Title: Homo sapiens DAP, Death-associated protein 1 [P51397] (entries 1 to 222 of 444)

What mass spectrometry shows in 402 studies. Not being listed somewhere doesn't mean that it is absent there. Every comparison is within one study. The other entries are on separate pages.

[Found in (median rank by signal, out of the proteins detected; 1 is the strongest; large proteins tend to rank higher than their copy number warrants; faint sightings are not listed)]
- Mast97 cells — no. 530 of 8700 (1 study)
- mobilized peripheral blood CD34+ cells — no. 600 of 8300 (1 study)
- telencephalic organoids — no. 620 of 5900 (1 study)
- leukemic stem/progenitor cells — no. 740 of 7800 (1 study)
- stem cell-derived islets — no. 660 of 4700 (1 study)
- SEM cells — no. 890 of 8100 (1 study)
- MAST109 cells — no. 920 of 8700 (1 study)
- hESC-derived organoids — no. 840 of 7200 (1 study)
- KCNR cells — no. 950 of 8700 (1 study)
- pancreas — no. 660 of 4100 (2 studies, 380 to 950)
- MFM223 and MDA-MB-231 cells — no. 920 of 6900 (1 study)
- HFFF2 cells — no. 900 of 6700 (1 study)
- bone marrow plasma cells — no. 760 of 4400 (2 studies, 340 to 1200)
- myoblasts — no. 720 of 3400 (1 study)
- myoblasts (Homo sapiens with Zika virus) — no. 730 of 3300 (1 study)
- double-positive cells — no. 960 of 5800 (1 study)
- MD55A3 cells — no. 1100 of 7700 (1 study)
- pancreatic stellate cells — no. 430 of 1000 (1 study)
- Hs68 cells — no. 450 of 1200 (1 study)
- PL-21 cells — no. 1000 of 5700 (1 study)
- MM6 cells — no. 1100 of 5900 (1 study)
- cultured adipocytes — no. 1100 of 6000 (1 study)
- OCI-AML3 cells — no. 1000 of 5100 (2 studies, 770 to 1300)
- HFFF-TERT fibroblasts (Homo sapiens with human cytomegalovirus) — no. 1200 of 7300 (1 study)
- testicular peritubular cells — no. 510 of 1200 (1 study)
- EBC-1 cells — no. 1100 of 5000 (2 studies, 710 to 1400)
- aortic endothelial cells — no. 930 of 3700 (1 study)
- HK-2 cells — no. 1100 of 4600 (2 studies, 320 to 1800)
- coronary artery smooth muscle cells — no. 990 of 4000 (1 study)
- Mono-Mac-6 cells — no. 1200 of 6000 (1 study)
- neurons — no. 1200 of 5800 (1 study)
- fibroblasts — no. 1300 of 6800 (3 studies, 700 to 1700)
- fibroblasts (Homo sapiens with Murine respirovirus) — no. 1400 of 7300 (1 study)
- PANC-1 and stellate cell co-culture — no. 770 of 2200 (1 study)
- iPSC-derived retinal pigment epithelium — no. 1500 of 7600 (1 study)
- SK-MEL-147 cells — no. 1500 of 8000 (1 study)
- liver spheroids — no. 1300 of 5900 (1 study)
- HFFF2 cells (Homo sapiens with Human betaherpesvirus 5) — no. 1400 of 6800 (1 study)
- fibroblasts (Homo sapiens with Human betaherpesvirus 5) — no. 1400 of 6900 (1 study)
- HFFF-TERT fibroblasts (Homo sapiens with Human betaherpesvirus 5) — no. 1400 of 7000 (2 studies, 1200 to 1700)
- HPAC cells — no. 1200 of 4100 (2 studies, 1000 to 1300)
- blood serum — no. 680 of 1300 (1 study)
- foreskin fibroblasts — no. 1300 of 4900 (2 studies, 1000 to 1700)
- JJN-3 cells — no. 1800 of 8400 (1 study)
- H1792 cells — no. 1100 of 2900 (1 study)
- epithelial cells — no. 1100 of 2900 (1 study)
- PLB-985 cells — no. 1600 of 5900 (1 study)
- AsPC-1 cells — no. 1700 of 6700 (1 study)
- melanoma tumor — no. 1100 of 2700 (1 study)
- Merkel cell carcinoma xenograft tumor (Homo sapiens with Mus musculus) — no. 2200 of 11000 (1 study)
- LP-1 cells — no. 2000 of 8100 (1 study)
- Huh7 cells — no. 1800 of 7300 (4 studies, 1100 to 4600)
- colon — no. 1500 of 4800 (3 studies, 780 to 2900)
- KURAMOCHI cells — no. 1600 of 5100 (1 study)
- HFFF-TERT fibroblasts — no. 1800 of 6900 (2 studies, 1500 to 2200)
- monocytes — no. 1400 of 3900 (1 study)
- lung — no. 2200 of 9800 (2 studies, 680 to 3700)
- meibomian gland carcinoma cells — no. 1400 of 3800 (1 study)
- SGBS preadipocytes — no. 1100 of 2600 (1 study)
- adrenal gland — no. 1800 of 6300 (1 study)
- pancreatic neuroendocrine neoplasm — no. 1900 of 7000 (1 study)
- KGN cells — no. 1500 of 4100 (3 studies, 1100 to 1900)
- bronchial epithelial cells (Homo sapiens with Severe acute respiratory syndrome-related coronavirus) — no. 1700 of 5400 (1 study)
- HT-29 cells — no. 2200 of 9100 (3 studies, 2100 to 3800)
- ME-1 cells — no. 1800 of 5800 (1 study)
- GAMG cells — no. 2000 of 7400 (1 study)
- metastatic tumor — no. 1100 of 2100 (1 study)
- head and neck squamous cell carcinoma tumor — no. 2300 of 9200 (1 study)
- Kasumi-1 cells — no. 1900 of 5900 (1 study)
- HFFF-TERT fibroblasts (Homo sapiens with Vaccinia virus) — no. 2000 of 6900 (2 studies, 1600 to 2500)
- intestine — no. 1100 of 2200 (1 study)
- SIG-M5 cells — no. 1900 of 5800 (1 study)
- iPSC-derived astrocytes (Homo sapiens with JC polyomavirus) — no. 2100 of 7600 (1 study)
- HEK293T cells (Homo sapiens with Severe acute respiratory syndrome coronavirus 2) — no. 1800 of 5200 (1 study)
- BxPC-3 cells — no. 1400 of 3400 (2 studies, 1300 to 1500)
- U2OS cells — no. 2100 of 6700 (5 studies, 720 to 6400)
- gastric cancer cell lines — no. 2200 of 7500 (1 study)
- SET-2 cells — no. 2000 of 5900 (1 study)
- peripheral blood mononuclear cells — no. 2000 of 6300 (3 studies, 960 to 2500)
- NB4 cells — no. 2000 of 6000 (1 study)
- THP-1 cells — no. 2000 of 6100 (5 studies, 1100 to 2600)
- LPS141 cells — no. 2100 of 6600 (1 study)
- A-498 cells — no. 2300 of 7400 (1 study)
- RCC4 cells — no. 2100 of 6300 (1 study)
- NCI-H1975 cells — no. 2400 of 7900 (1 study)
- A549-ACE2 cells (Homo sapiens with Severe acute respiratory syndrome coronavirus 2) — no. 2000 of 5700 (1 study)
- KG-1a cells — no. 2100 of 6000 (1 study)
- AMO-1 cells — no. 1900 of 5300 (1 study)
- RS4;11 cells — no. 2000 of 5800 (1 study)
- UT-7 cells — no. 2100 of 5900 (1 study)
- U937 cells — no. 2100 of 5800 (5 studies, 2000 to 2800)
- OCI-AML2 cells — no. 2100 of 6100 (1 study)
- bronchial epithelial cells — no. 2000 of 5500 (1 study)
- fibroblasts (Homo sapiens with human cytomegalovirus) — no. 2200 of 6600 (1 study)
- bronchial epithelial cells (Homo sapiens with Severe acute respiratory syndrome coronavirus 2) — no. 2000 of 5400 (1 study)
- A549-ACE2 cells (Homo sapiens with Severe acute respiratory syndrome-related coronavirus) — no. 2100 of 5700 (1 study)
- cartilage chondrocytes — no. 1600 of 3100 (1 study)
- intestinal organoid monolayers (Homo sapiens with microbial community) — no. 2200 of 6300 (1 study)
- OCI-AML5 cells — no. 2200 of 5900 (1 study)
- SD-1 cells — no. 2100 of 5700 (1 study)
- SKM-1 cells — no. 2200 of 6000 (1 study)
- metastatic pancreatic ductal adenocarcinoma tumor — no. 2400 of 7000 (1 study)
- ML-2 cells — no. 2200 of 5800 (1 study)
- OPM-2 cells — no. 2600 of 8100 (1 study)
- HepG2 cells — no. 2400 of 7300 (7 studies, 2000 to 3900)
- exocrine pancreas parenchyma — no. 1400 of 2500 (1 study)
- platelets — no. 1700 of 3500 (3 studies, 840 to 1900)
- skin fibroblasts — no. 1900 of 4500 (3 studies, 500 to 2500)
- RPE1 cells — no. 1800 of 3700 (2 studies, 1400 to 2100)
- breast cell lines — no. 1400 of 2300 (1 study)
- ovarian tumor — no. 2500 of 7300 (3 studies, 1800 to 3200)
- U-87 MG cells — no. 2500 of 7400 (1 study)
- U1 cells (Homo sapiens with Human immunodeficiency virus 1) — no. 2400 of 6400 (1 study)
- PANC-1 cells — no. 2400 of 6600 (5 studies, 900 to 4000)
- PSN1 cells — no. 2900 of 8900 (1 study)
- articular chondrocytes — no. 2600 of 7200 (1 study)
- NCI-H2030 cells — no. 2400 of 6200 (1 study)
- prostate cancer cells — no. 3000 of 9600 (1 study)
- NCI-H929 cells — no. 2900 of 8500 (1 study)
- intestinal organoid monolayers — no. 2500 of 6300 (1 study)
- colorectal cancer organoid cells — no. 2200 of 4700 (2 studies, 1100 to 3200)
- spleen — no. 1800 of 3200 (1 study)
- EOL-1 cells — no. 2400 of 5900 (1 study)
- pancreatic cancer cells — no. 2500 of 6300 (1 study)
- colon goblet cells — no. 2600 of 6800 (1 study)
- MCF7 cells — no. 2600 of 6700 (10 studies, middle half 2300 to 2800)
- dermal lymphatic endothelial cells — no. 2200 of 4600 (1 study)
- colon organoids — no. 2800 of 7500 (1 study)
- HEL92.1.7 cells — no. 2500 of 5800 (1 study)
- A375 cells — no. 2400 of 5500 (3 studies, 2400 to 3800)
- granulosa cells — no. 2300 of 5200 (2 studies, 2000 to 2600)
- nasal epithelium ALI culture — no. 2100 of 4300 (1 study)
- Caco-2 cells (Homo sapiens with Severe acute respiratory syndrome coronavirus 2) — no. 2400 of 5200 (1 study)
- A549-ACE2 cells — no. 2500 of 5700 (1 study)
- MM.1S cells — no. 2500 of 5900 (7 studies, 950 to 3900)
- T47D cells — no. 2700 of 6900 (1 study)
- nasal epithelium ALI culture (Homo sapiens with Severe acute respiratory syndrome coronavirus 2) — no. 2200 of 4300 (1 study)
- iPSC-derived cardiomyocytes — no. 2700 of 6500 (3 studies, 1700 to 5700)
- BT-549 cells — no. 2800 of 7000 (3 studies, 1600 to 4000)
- small airway — no. 1700 of 2600 (1 study)
- honeycomb cyst airway — no. 2000 of 3500 (1 study)
- hepatocytes — no. 2300 of 4500 (3 studies, 1500 to 3400)
- iPSC-derived myoblasts — no. 2600 of 5700 (1 study)
- MV4-11 cells — no. 3000 of 7700 (2 studies, 2100 to 3800)
- kidney — no. 2300 of 4500 (1 study)
- umbilical vein endothelial cells — no. 2500 of 5400 (5 studies, 660 to 2700)
- epithelium overlying fibroblastic foci — no. 1700 of 2500 (1 study)
- WM239A cells — no. 2900 of 7200 (1 study)
- N/TERT keratinocytes — no. 2300 of 4700 (1 study)
- keratinocytes — no. 2200 of 4200 (1 study)
- medulloblastoma tumor — no. 3100 of 8300 (1 study)
- CD34+ hematopoietic stem/progenitor cells — no. 2900 of 7000 (1 study)
- memory T cells — no. 2600 of 5500 (1 study)
- mesenchymal stem cells — no. 2700 of 6300 (1 study)
- medulloblastoma — no. 3100 of 7700 (2 studies, 3000 to 3100)
- OVCAR-8 cells — no. 2800 of 6300 (2 studies, 2000 to 3600)
- low-grade serous ovarian carcinoma cell lines — no. 2600 of 5500 (1 study)
- LX-2 cells — no. 3000 of 7300 (2 studies, 2900 to 3100)
- subcutaneous adipose tissue — no. 2400 of 4800 (2 studies, 1300 to 3600)
- pancreatic cancer cell lines — no. 2100 of 3500 (1 study)
- BLM cells — no. 3100 of 7700 (1 study)
- colorectal tumor — no. 3600 of 10000 (1 study)
- A431 cells — no. 3200 of 7900 (1 study)
- naive T cells — no. 2700 of 5400 (1 study)
- BT-20 cells — no. 2300 of 4000 (1 study)
- SW1990 cells — no. 3000 of 7000 (1 study)
- hepatocyte spheroids — no. 2200 of 3700 (1 study)
- renal proximal tubular epithelial cells — no. 3200 of 7500 (1 study)
- KG-1 cells — no. 2800 of 6000 (1 study)
- renal proximal tubular epithelial cells (Homo sapiens with BK polyomavirus) — no. 3200 of 7500 (1 study)
- THP-1 cells (Homo sapiens with Semliki Forest virus) — no. 2600 of 4900 (1 study)
- MOLM-13 cells — no. 3200 of 7600 (2 studies, 2200 to 4300)
- SK-N-SH cells (Homo sapiens with West Nile virus) — no. 2100 of 3200 (1 study)
- MDA-MB-231 cells — no. 2700 of 5300 (20 studies, middle half 1700 to 3300)
- RC-K8 cells — no. 3300 of 7800 (1 study)
- K562 cells — no. 2900 of 6200 (11 studies, middle half 1800 to 3400)
- HMC3 cells — no. 3400 of 8100 (2 studies, 2300 to 4500)
- glioblastoma cells — no. 3500 of 8700 (2 studies, 3100 to 4000)
- HL-60 cells — no. 2900 of 5700 (1 study)
- BJ-5ta cells — no. 3000 of 6400 (1 study)
- HUVEC — no. 3400 of 7900 (2 studies, 2500 to 4200)
- U251 cells — no. 2800 of 5400 (1 study)
- HCT116 cells — no. 3000 of 5900 (9 studies, middle half 2600 to 3800)
- H441 cells — no. 2800 of 5400 (2 studies, 1900 to 3700)
- luminal progenitor cells — no. 2900 of 5800 (1 study)
- Jurkat cells — no. 3300 of 7100 (6 studies, 2200 to 5300)
- A549 cells — no. 3400 of 7400 (8 studies, middle half 2600 to 4300)
- dermal fibroblasts — no. 3000 of 5700 (5 studies, 1100 to 3500)
- SH-SY5Y cells — no. 3600 of 8100 (8 studies, middle half 2900 to 3800)
- OE33 cells — no. 2400 of 3700 (1 study)
- DKFZ-BT66 cells — no. 3100 of 5700 (1 study)
- MRC-5 cells — no. 2800 of 4700 (2 studies, 2200 to 3400)
- neuroblastoma cells — no. 2500 of 3800 (1 study)
- HaCaT cells (Homo sapiens with Human alphaherpesvirus 1) — no. 3300 of 6600 (1 study)
- MDA-MB-231-LM2 cells — no. 3100 of 5600 (1 study)
- CaOV3 cells — no. 2900 of 5000 (1 study)
- MCF10A cells — no. 3300 of 6400 (2 studies, 1500 to 5100)
- anterior lens capsule — no. 3100 of 5500 (1 study)
- bone marrow mesenchymal stromal cells — no. 3200 of 5800 (1 study)
- acute myeloid leukemia cells — no. 2700 of 4300 (1 study)
- testis — no. 3200 of 5700 (1 study)
- mammary xenograft tumor (Homo sapiens with Mus musculus) — no. 3800 of 8100 (1 study)
- breast tumor — no. 3400 of 6700 (1 study)
- PC-3 cells — no. 3700 of 7500 (5 studies, 1100 to 5300)
- OKF6/TERT1 cells — no. 2700 of 4100 (1 study)
- HaCaT cells — no. 3900 of 8400 (3 studies, 3600 to 6100)
- Huh7 cells (Homo sapiens with Severe acute respiratory syndrome coronavirus 2) — no. 2800 of 4200 (1 study)
- embryoid bodies — no. 3600 of 7200 (1 study)
- VL-17A cells — no. 3400 of 6100 (1 study)
- BeWo b30 cells — no. 2700 of 4000 (1 study)
- synovial fibroblasts — no. 2700 of 4100 (2 studies, 1500 to 4000)
- lymphoma cell lines — no. 4100 of 9100 (1 study)
- HK-2 cells (Homo sapiens with Severe acute respiratory syndrome coronavirus 2) — no. 2900 of 4300 (1 study)
- HEK293 cells — no. 3700 of 7100 (9 studies, middle half 3000 to 4200)
- THP-1 macrophages — no. 3300 of 5500 (5 studies, 660 to 3600)
- embryonic stem cells — no. 4200 of 9300 (2 studies, 3400 to 5100)
- ES-2 cells — no. 3100 of 4800 (1 study)
- pluripotent stem cell-derived neurons — no. 2800 of 4100 (1 study)
- RKO cells — no. 3700 of 7200 (2 studies, 2900 to 4600)
- MDA-MB-468 cells — no. 3600 of 6700 (3 studies, 2800 to 6800)
- cholangiocytes — no. 3800 of 7500 (1 study)
- TIG-3 cells — no. 3600 of 6700 (1 study)